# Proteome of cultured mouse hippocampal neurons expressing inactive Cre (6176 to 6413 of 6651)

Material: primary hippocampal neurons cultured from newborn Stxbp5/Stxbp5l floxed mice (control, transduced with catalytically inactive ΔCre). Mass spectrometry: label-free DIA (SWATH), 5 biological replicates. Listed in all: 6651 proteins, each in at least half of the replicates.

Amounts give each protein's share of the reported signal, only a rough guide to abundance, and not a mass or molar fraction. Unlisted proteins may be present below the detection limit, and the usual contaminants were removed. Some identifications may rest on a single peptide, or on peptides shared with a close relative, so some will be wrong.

2-hydroxyacyl-CoA lyase 1 (Hacl1) [Q9QXE0]: 8.3 ppm; GPN-loop GTPase 1 (Gpn1) [Q8VCE2]: 8.2 ppm; Inverted formin-2 (Inf2) [Q0GNC1]: 8.2 ppm; STING ER exit protein (Steep1) [Q8VDP2]: 8.2 ppm; Tyrosyl-DNA phosphodiesterase 2 (Tdp2) [Q9JJX7]: 8.2 ppm; RasGEF domain family, member 1A (Rasgef1a) [A0A0N4SVR5]: 8.2 ppm; Ifngr2 protein (Ifngr2) [Q63953]: 8.2 ppm; Adenomatous polyposis coli protein 2 (Apc2) [Q9Z1K7]: 8.2 ppm; Growth hormone-regulated TBC protein 1 (Grtp1) [Q9D3N8]: 8.2 ppm, detected in 4 of 5; Protein arginine N-methyltransferase 6 (Prmt6) [Q6NZB1]: 8.2 ppm; tRNA endonuclease ANKZF1 (Ankzf1) [Q80UU1]: 8.2 ppm; Bifunctional apoptosis regulator (Bfar) [Q8R079]: 8.2 ppm; Alpha/beta-tubulin-N-acetyltransferase 9 (Nat9) [Q3UG98]: 8.2 ppm; GrpE protein homolog 2, mitochondrial (Grpel2) [O88396]: 8.2 ppm.
Ubiquitin carboxyl-terminal hydrolase 22 (Usp22) [Q5DU02]: 8.2 ppm; Ubiquitin carboxyl-terminal hydrolase 25 (Usp25) [P57080]: 8.1 ppm; Trinucleotide repeat-containing gene 6B protein (Tnrc6b) [Q8BKI2]: 8.1 ppm; Succinate dehydrogenase [ubiquinone] cytochrome b small subunit, mitochondrial (Sdhd) [Q9CXV1]: 8.1 ppm, detected in 3 of 5; Transmembrane protein 135 (Tmem135) [Q9CYV5]: 8.1 ppm, detected in 3 of 5; Caveolin-2 (Cav2) [Q9WVC3]: 8.1 ppm; Histone-lysine N-methyltransferase SETDB1 (Setdb1) [O88974]: 8.1 ppm; Cation-independent mannose-6-phosphate receptor (Igf2r) [Q07113]: 8.1 ppm; Acetyl-Coenzyme A acetyltransferase 3 (Acat3) [Q80X81]: 8.1 ppm, detected in 4 of 5; Long-chain fatty acid transport protein 3 (Slc27a3) [O88561]: 8.1 ppm; Junctophilin-1 (Jph1) [Q9ET80]: 8 ppm; Leucine-rich repeat-containing protein 41 (Lrrc41) [Q8K1C9]: 8 ppm; Splicing factor, suppressor of white-apricot homolog (Sfswap) [Q3USH5]: 8 ppm; Consortin (Cnst) [Q8CBC4]: 8 ppm.
Forkhead box protein K1 (Foxk1) [P42128]: 8 ppm; Tyrosine-protein kinase JAK2 (Jak2) [Q62120]: 8 ppm; Polypeptide N-acetylgalactosaminyltransferase 14 (Galnt14/Galnt16) [Q8BVG5]: 8 ppm; Inactive tyrosine-protein kinase transmembrane receptor ROR1 (Ror1) [Q9Z139]: 8 ppm; Protocadherin beta 22 (Pcdhb20) [Q91XZ8]: 8 ppm, detected in 4 of 5; Kelch-like protein 25 (Klhl25) [Q8R2P1]: 8 ppm; Barrier-to-autointegration factor (Banf1) [O54962]: 8 ppm; SWI/SNF-related matrix-associated actin-dependent regulator of chromatin subfamily A-like protein 1 (Smarcal1) [Q8BJL0]: 8 ppm; WW domain-containing transcription regulator protein 1 (Wwtr1) [Q9EPK5]: 8 ppm; Phospholemman (Fxyd1) [Q9Z239]: 7.9 ppm; Large ribosomal subunit protein uL30-like 1 (Rpl7l1) [Q9D8M4]: 7.9 ppm, detected in 3 of 5; Splicing factor, arginine/serine-rich 19 (Scaf1) [Q5U4C3]: 7.9 ppm; U7 snRNA-associated Sm-like protein LSm10 (Lsm10) [Q8QZX5]: 7.9 ppm, detected in 4 of 5; Ras-related protein Rab-36 (Rab36) [Q8CAM5]: 7.9 ppm.
Mitochondrial inner membrane protein Mpv17 (Mpv17) [P19258]: 7.9 ppm; Methyltransferase-like protein 22 (Mettl22) [Q8R1C6]: 7.8 ppm, detected in 4 of 5; Glucocorticoid receptor (Nr3c1) [P06537]: 7.8 ppm, detected in 4 of 5; Solute carrier family 23 member 2 (Slc23a2) [Q9EPR4]: 7.8 ppm; Lysine-specific demethylase 5B (Kdm5b) [Q80Y84]: 7.8 ppm; Caspase recruitment domain-containing protein 19 (Card19) [Q9D1I2]: 7.8 ppm; Solute carrier family 22 member 4 (Slc22a4) [Q9Z306]: 7.8 ppm; USP6 N-terminal-like protein (Usp6nl) [Q80XC3]: 7.8 ppm; pre-rRNA 2'-O-ribose RNA methyltransferase FTSJ3 (Ftsj3) [Q9DBE9]: 7.8 ppm; Phosphatidylinositol polyphosphate 5-phosphatase type IV (Inpp5e) [Q9JII1]: 7.8 ppm; WASH complex subunit 3 (Washc3) [Q9CR27]: 7.8 ppm; Suppressor of IKBKE 1 (Sike1) [Q9CPR7]: 7.8 ppm; Heparan-sulfate 6-O-sulfotransferase 1 (Hs6st1) [Q9QYK5]: 7.7 ppm, detected in 4 of 5; CMP-sialic acid transporter (Slc35a1) [Q61420]: 7.7 ppm.
Patatin-like phospholipase domain-containing protein 2 (Pnpla2) [Q8BJ56]: 7.7 ppm; Beta-1,4-galactosyltransferase 6 (B4galt6) [Q9WVK5]: 7.7 ppm; DBF4-type zinc finger-containing protein 2 homolog (Zdbf2) [Q5SS00]: 7.7 ppm; Inositol polyphosphate 5-phosphatase K (Inpp5k) [Q8C5L6]: 7.7 ppm; DNA-directed RNA polymerase II subunit RPB9 (Polr2i) [P60898]: 7.7 ppm; Insulin-like growth factor 2 mRNA-binding protein 3 (Igf2bp3) [Q9CPN8]: 7.7 ppm; Allograft inflammatory factor 1-like (Aif1l) [Q9EQX4]: 7.7 ppm; Nicotinamide/nicotinic acid mononucleotide adenylyltransferase 1 (Nmnat1) [Q9EPA7]: 7.6 ppm; NEDD4 family-interacting protein 2 (Ndfip2) [Q91ZP6]: 7.6 ppm, detected in 3 of 5; Taperin (Tprn) [A2AI08]: 7.6 ppm; Clusterin-associated protein 1 (Cluap1) [Q8R3P7]: 7.6 ppm; PHD finger protein 21A (Phf21a) [Q6ZPK0]: 7.6 ppm; Folliculin (Flcn) [Q8QZS3]: 7.6 ppm; BBSome complex member BBS4 (Bbs4) [Q8C1Z7]: 7.6 ppm.
SH2 domain-containing adapter protein B (Shb) [Q6PD21]: 7.6 ppm; Microtubule-associated serine/threonine-protein kinase 3 (Mast3/Mast4/Mast1) [Q3U214]: 7.5 ppm; Solute carrier family 26 member 6 (Slc26a6) [Q8CIW6]: 7.5 ppm; Palmitoyltransferase ZDHHC5 (Zdhhc5) [Q8VDZ4]: 7.5 ppm; Bone morphogenetic protein receptor type-1A (Bmpr1a) [P36895]: 7.5 ppm; Cell cycle progression protein 1 (Ccpg1) [Q640L3]: 7.5 ppm; Mitoguardin 1 (Miga1) [Q4QQM5]: 7.5 ppm; Zinc finger C3HC-type protein 1 (Zc3hc1) [Q80YV2]: 7.5 ppm, detected in 4 of 5; Leucine repeat adapter protein 25 (Fam89b) [Q9QUI1]: 7.4 ppm, detected in 3 of 5; Transmembrane protein 41B (Tmem41b) [Q8K1A5]: 7.4 ppm; Dual specificity protein kinase CLK3 (Clk3) [O35492]: 7.4 ppm; Adenylate cyclase type 1 (Adcy1) [O88444]: 7.4 ppm; Protein ELYS (Ahctf1) [Q8CJF7]: 7.4 ppm; Transmembrane protein 138 (Tmem138) [Q9D6G5]: 7.4 ppm.
Ubiquinone biosynthesis O-methyltransferase, mitochondrial (Coq3) [Q8BMS4]: 7.4 ppm; Protein O-mannosyl-transferase 2 (Pomt2) [Q8BGQ4]: 7.4 ppm; Mediator of RNA polymerase II transcription subunit 20 (Med20) [Q9R0X0]: 7.4 ppm; Myoferlin (Myof) [Q69ZN7]: 7.3 ppm; Equilibrative nucleoside transporter 4 (Slc29a4) [Q8R139]: 7.3 ppm, detected in 4 of 5; Dolichyldiphosphatase 1 (Dolpp1) [Q9JMF7]: 7.3 ppm; DDB1- and CUL4-associated factor 11 (Dcaf11) [Q91VU6]: 7.3 ppm; Leucine-rich repeat-containing protein 1 (Lrrc1) [Q80VQ1]: 7.3 ppm; Predicted gene 7694 (Gm7694) [J3QNH8]: 7.3 ppm; PHD finger protein 10 (Phf10) [Q9D8M7]: 7.3 ppm, detected in 4 of 5; AP-4 complex subunit beta-1 (Ap4b1) [Q9WV76]: 7.2 ppm; Ubiquitin carboxyl-terminal hydrolase 48 (Usp48) [Q3V0C5]: 7.2 ppm, detected in 4 of 5; Nibrin (Nbn) [Q9R207]: 7.2 ppm; Terminal uridylyltransferase 4 (Tut4) [B2RX14]: 7.2 ppm.
Phosphorylase b kinase regulatory subunit alpha, liver isoform (Phka2) [Q8BWJ3]: 7.2 ppm; Collagen alpha-1(VIII) chain (Col8a1) [Q00780]: 7.2 ppm; Cytoplasmic polyadenylation element-binding protein 3 (Cpeb3) [Q7TN99]: 7.2 ppm; Aldo-keto reductase family 1 member C13 (Akr1c13) [Q8VC28]: 7.2 ppm, detected in 3 of 5; NADPH-dependent diflavin oxidoreductase 1 (Ndor1) [A2AI05]: 7.1 ppm; Regulator of G-protein signaling 10 (Rgs10) [Q9CQE5]: 7.1 ppm; Protein tyrosine phosphatase type IVA 3 (Ptp4a3) [Q9D658]: 7.1 ppm; GATOR1 complex protein NPRL3 (Nprl3) [Q8VIJ8]: 7.1 ppm; Biogenesis of lysosome-related organelles complex 1 subunit 4 (Bloc1s4) [Q8VED2]: 7.1 ppm; C2 domain-containing protein 2 (C2cd2) [E9Q3C1]: 7.1 ppm; Regulation of nuclear pre-mRNA domain-containing protein 2 (Rprd2) [Q6NXI6]: 7.1 ppm, detected in 4 of 5; Coiled-coil domain-containing protein 28B (Ccdc28b) [Q8CEG5]: 7.1 ppm; StAR-related lipid transfer protein 4 (Stard4) [Q99JV5]: 7.1 ppm, detected in 4 of 5; STE20-related kinase adapter protein alpha (Strada) [Q3UUJ4]: 7 ppm.
Replication factor C subunit 1 (Rfc1) [P35601]: 7 ppm; Cnd3 domain-containing protein (Ncapg) [E9PWG6]: 7 ppm; Zinc transporter 6 (Slc30a6) [Q8BJM5]: 7 ppm, detected in 4 of 5; AN1-type zinc finger protein 6 (Zfand6) [Q9DCH6]: 7 ppm; Tubulin beta-1 chain (Tubb1/Tubb4b/Tubb5/…) [A2AQ07]: 7 ppm; Dapper homolog 3 (Dact3) [Q0PHV7]: 7 ppm; Cysteine protease ATG4C (Atg4c) [Q811C2]: 7 ppm; Protein AAR2 homolog (Aar2) [Q9D2V5]: 7 ppm; Peroxisome assembly protein 12 (Pex12) [Q8VC48]: 7 ppm; Small ribosomal subunit protein uS11m (Mrps11) [Q9DCA2]: 7 ppm; Formylglycine-generating enzyme (Sumf1) [Q8R0F3]: 7 ppm; Tetratricopeptide repeat protein 27 (Ttc27) [Q8CD92]: 6.9 ppm; Phospholipase ABHD3 (Abhd3) [Q91ZH7]: 6.9 ppm, detected in 3 of 5; Ceramide synthase 3 (Cers3) [Q1A3B0]: 6.9 ppm, detected in 4 of 5.
SH3 domain-binding protein 5-like (Sh3bp5l) [Q99LH9]: 6.9 ppm; Zinc finger MYM-type protein 4 (Zmym4) [A2A791]: 6.9 ppm; Reticulophagy regulator 1 (Retreg1) [Q8VE91]: 6.9 ppm; Ephrin type-A receptor 2 (Epha2) [Q03145]: 6.9 ppm; Dyslexia-associated protein KIAA0319 homolog (Kiaa0319) [Q5SZV5]: 6.9 ppm; Serine/threonine-protein kinase ULK1 (Ulk1) [O70405]: 6.9 ppm; Myomegalin (Pde4dip) [Q80YT7]: 6.9 ppm; TATA element modulatory factor (Tmf1) [B9EKI3]: 6.8 ppm; Sterol regulatory element-binding protein 2 (Srebf2) [Q3U1N2]: 6.8 ppm; Programmed cell death protein 2-like (Pdcd2l) [Q8C5N5]: 6.8 ppm, detected in 4 of 5; SR-related and CTD-associated factor 4 (Scaf4) [Q7TSH6]: 6.8 ppm, detected in 4 of 5; Potassium voltage-gated channel subfamily A member 3 (Kcna3) [P16390]: 6.8 ppm, detected in 4 of 5; Sugar transporter SWEET1 (Slc50a1) [Q9CXK4]: 6.8 ppm; Rho GTPase-activating protein 42 (Arhgap42) [B2RQE8]: 6.8 ppm.
Neurogenic differentiation factor 6 (Neurod6/Neurod1/Neurod2) [P48986]: 6.8 ppm; Receptor-type tyrosine-protein phosphatase T (Ptprt) [Q99M80]: 6.8 ppm; Ribosomal protein S6 kinase alpha-2 (Rps6ka2) [Q9WUT3]: 6.8 ppm; MAGE domain-containing protein (Tro) [Q6DIC6]: 6.8 ppm; POU domain, class 3, transcription factor 1 (Pou3f1/Pou3f2/Pou3f3/…) [P21952]: 6.8 ppm, detected in 3 of 5; MICAL-like protein 2 (Micall2) [Q3TN34]: 6.8 ppm; Nuclear receptor 2C2-associated protein (Nr2c2ap) [Q3TV70]: 6.7 ppm, detected in 3 of 5; Transcription factor Sp1 (Sp1) [O89090]: 6.7 ppm; E3 ubiquitin-protein ligase PPP1R11 (Ppp1r11) [Q8K1L5]: 6.7 ppm; Signal recognition particle 9 kDa protein (Srp9) [P49962]: 6.7 ppm, detected in 3 of 5; Retinoic acid receptor RXR-beta (Rxrb) [P28704]: 6.6 ppm, detected in 4 of 5; Cytoplasmic 60S subunit biogenesis factor ZNF622 (Znf622) [Q91VY9]: 6.6 ppm; Nuclear receptor coactivator 4 (Ncoa4) [Q5U4H9]: 6.6 ppm; Ankyrin repeat domain-containing protein 13B (Ankrd13b) [Q5F259]: 6.6 ppm.
Cyclin-T2 (Ccnt2) [Q7TQK0]: 6.6 ppm; E3 ubiquitin-protein ligase ZNRF1 (Znrf1) [Q91V17]: 6.6 ppm; Gem (Nuclear organelle) associated protein 4 (Gemin4) [Q6P6L6]: 6.6 ppm; ATPase PAAT (Paat) [Q9D2Q3]: 6.5 ppm; Dysbindin domain-containing protein 2 (Dbndd2) [Q9CRD4]: 6.5 ppm, detected in 3 of 5; Ras and Rab interactor 1 (Rin1) [Q921Q7]: 6.5 ppm; Limb region 1 protein (Lmbr1) [Q9JIT0]: 6.5 ppm; AN1-type zinc finger protein 2B (Zfand2b) [Q91X58]: 6.5 ppm; SH2 domain-containing adapter protein F (Shf) [Q8CG80]: 6.5 ppm; Ankyrin repeat domain-containing protein 27 (Ankrd27) [Q3UMR0]: 6.5 ppm; Carbohydrate deacetylase (Ydjc) [Q14BV6]: 6.5 ppm, detected in 3 of 5; Ribosome biogenesis protein NOP53 (Nop53) [Q8BK35]: 6.5 ppm; N-lysine methyltransferase SMYD2 (Smyd2) [Q8R5A0]: 6.5 ppm, detected in 4 of 5; Oxidoreductase NAD-binding domain-containing protein 1 (Oxnad1) [Q8VE38]: 6.4 ppm.
RING finger and transmembrane domain-containing protein 2 (Rnft2) [Q3UF64]: 6.4 ppm; TBC1 domain family member 1 (Tbc1d1) [Q60949]: 6.4 ppm; TELO2-interacting protein 1 homolog (Tti1) [Q91V83]: 6.4 ppm; BET1-like protein (Bet1l) [O35153]: 6.4 ppm, detected in 3 of 5; Inositol hexakisphosphate and diphosphoinositol-pentakisphosphate kinase 1 (Ppip5k1/Ppip5k2) [A2ARP1]: 6.4 ppm; Small G protein signaling modulator 2 (Sgsm2) [Q80U12]: 6.4 ppm; Protein Wiz (Wiz) [O88286]: 6.4 ppm; Transmembrane protein 200A (Tmem200a) [Q8C817]: 6.3 ppm; MORC family CW-type zinc finger protein 3 (Morc3) [F7BJB9]: 6.3 ppm, detected in 4 of 5; Golgin-45 (Blzf1) [Q8R2X8]: 6.3 ppm; Ras-related protein Rab-34 (Rab34) [Q64008]: 6.3 ppm; Transmembrane protein 100 (Tmem100) [Q9CQG9]: 6.3 ppm; Protein DENND6B (Dennd6b) [Q9D9V7]: 6.3 ppm, detected in 4 of 5; Fatty acid desaturase 3 (Fads3) [Q9JJE7]: 6.2 ppm, detected in 4 of 5.
GPI ethanolamine phosphate transferase 1 (Pign) [Q9R1S3]: 6.2 ppm; Spartin (Spart) [Q8R1X6]: 6.2 ppm; ATP-dependent translocase ABCB1 (Abcb1b/Abcb1a) [P06795]: 6.2 ppm, detected in 3 of 5; Secreted frizzled-related protein 1 (Sfrp1) [Q8C4U3]: 6.2 ppm; DENN domain-containing protein 4B (Dennd4b) [Q3U1Y4]: 6.2 ppm; cAMP-regulated phosphoprotein 21 (Arpp21) [Q9DCB4]: 6.2 ppm; Rhomboid domain-containing protein 2 (Rhbdd2) [Q8VEK2]: 6.1 ppm, detected in 4 of 5; Lysosomal cholesterol signaling protein (Gpr155) [A2AWR3]: 6.1 ppm; FERM and PDZ domain-containing 3 (Frmpd3) [A0A140LIW3]: 6 ppm; Spindlin interactor and repressor of chromatin-binding protein (Spindoc) [Q05AH6]: 6 ppm; Voltage-gated potassium channel subunit beta-1 (Kcnab1) [P63143]: 6 ppm; Protein turtle homolog B (Igsf9b) [E9PZ19]: 6 ppm; CKLF-like MARVEL transmembrane domain-containing protein 4 (Cmtm4) [Q8CJ61]: 6 ppm; F-box/LRR-repeat protein 8 (Fbxl8) [Q8CIG9]: 6 ppm.
Extracellular sulfatase Sulf-2 (Sulf2) [Q8CFG0]: 6 ppm; Notchless protein homolog 1 (Nle1) [Q8VEJ4]: 6 ppm; Transcription elongation factor A protein-like 3 (Tceal3) [Q8R0A5]: 6 ppm, detected in 3 of 5; C-type mannose receptor 2 (Mrc2) [Q64449]: 6 ppm; Collagen alpha-1(I) chain (Col1a1) [P11087]: 5.9 ppm; Nuclear valosin-containing protein-like (Nvl) [Q9DBY8]: 5.9 ppm; Sprouty-related, EVH1 domain-containing protein 3 (Spred3) [Q6P6N5]: 5.9 ppm; Ras-related and estrogen-regulated growth inhibitor (Rerg) [Q8R367]: 5.9 ppm; Beta-1,3-galactosyltransferase 1 (B3galt1) [O54904]: 5.9 ppm; Ral guanine nucleotide dissociation stimulator-like 2 (Rgl2) [Q61193]: 5.9 ppm; Neutral alpha-glucosidase C (Ganc) [Q8BVW0]: 5.9 ppm; Tripartite motif-containing protein 44 (Trim44) [Q9QXA7]: 5.8 ppm, detected in 3 of 5; Prolyl 3-hydroxylase OGFOD1 (Ogfod1) [Q3U0K8]: 5.8 ppm; Neural proliferation differentiation and control protein 1 (Npdc1) [Q64322]: 5.8 ppm.
Diphthine methyltransferase (Dph7) [Q9CYU6]: 5.8 ppm; Protein spinster homolog 1 (Spns1) [Q8R0G7]: 5.8 ppm, detected in 4 of 5; Transcription termination factor 4, mitochondrial (Mterf4) [Q8BVN4]: 5.8 ppm, detected in 4 of 5; Tyrosine-protein phosphatase non-receptor type 4 (Ptpn4) [Q9WU22]: 5.8 ppm, detected in 4 of 5; Guanine nucleotide exchange factor subunit RIC1 (Ric1) [Q69ZJ7]: 5.8 ppm; Atrial natriuretic peptide receptor 2 (Npr2) [Q6VVW5]: 5.8 ppm, detected in 3 of 5; Cytochrome P450 CYP4F16 (Cyp4f16) [G3UW78]: 5.7 ppm; Matrin-type domain-containing protein (Ciz1) [Q8VEH2]: 5.7 ppm; Monoacylglycerol lipase ABHD2 (Abhd2) [Q9QXM0]: 5.7 ppm, detected in 4 of 5; Nucleolar complex protein 4 homolog (Noc4l) [Q8BHY2]: 5.7 ppm; NADH dehydrogenase [ubiquinone] flavoprotein 3, mitochondrial (Ndufv3) [Q8BK30]: 5.7 ppm; Codanin-1 (Cdan1) [Q8CC12]: 5.7 ppm; Scavenger receptor class A member 3 (Scara3) [Q8C850]: 5.7 ppm; Zinc finger protein 148 (Znf148) [Q61624]: 5.7 ppm.
Pre-mRNA-splicing factor SPF27 (Bcas2) [Q9D287]: 5.7 ppm, detected in 3 of 5; THO complex subunit 5 homolog (Thoc5) [Q8BKT7]: 5.6 ppm; Peroxisomal acyl-coenzyme A oxidase 2 (Acox2) [Q9QXD1]: 5.6 ppm; UV radiation resistance-associated protein (Uvrag) [Q8K245]: 5.6 ppm, detected in 4 of 5; Collagen alpha-1(XII) chain (Col12a1) [Q60847]: 5.6 ppm; DnaJ homolog subfamily C member 17 (Dnajc17) [Q91WT4]: 5.6 ppm; Large ribosomal subunit protein uL23m (Mrpl23) [O35972]: 5.6 ppm, detected in 4 of 5; UPF0598 protein C8orf82 homolog (MGI:1925941) [Q8VE95]: 5.6 ppm; Prefoldin subunit 6 (Pfdn6) [Q03958]: 5.6 ppm; DNA excision repair protein ERCC-1 (Ercc1) [P07903]: 5.6 ppm; Autophagy-related protein 101 (Atg101) [Q9D8Z6]: 5.5 ppm; Tripartite motif-containing protein 12A (Trim12a) [Q99PQ1]: 5.5 ppm, detected in 4 of 5; Surfeit locus protein 2 (Surf2) [P09926]: 5.5 ppm; Transmembrane protein 231 (Tmem231) [Q3U284]: 5.5 ppm.